ARPC2A Actin-related protein 2/3 complex subunit 2A, Arabidopsis thaliana

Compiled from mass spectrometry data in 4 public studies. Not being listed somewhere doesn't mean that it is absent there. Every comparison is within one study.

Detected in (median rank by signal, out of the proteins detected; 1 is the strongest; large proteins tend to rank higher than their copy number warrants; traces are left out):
• seed — no. 4800 of 7800 (1 study)
• root — no. 4900 of 7800 (2 studies, 4500 to 5300)

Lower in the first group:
• Arabidopsis thaliana Col-0 plants | nitrogen starvation vs control with nitrogen | 2.2x (n=4)
• Arabidopsis thaliana plants | nitrogen starvation vs control with nitrogen, in atg7 knockout | 1.9x (n=4)
• Arabidopsis thaliana plants | nitrogen starvation vs control with nitrogen, in atg8 nine-gene mutant | 2.5x (n=4)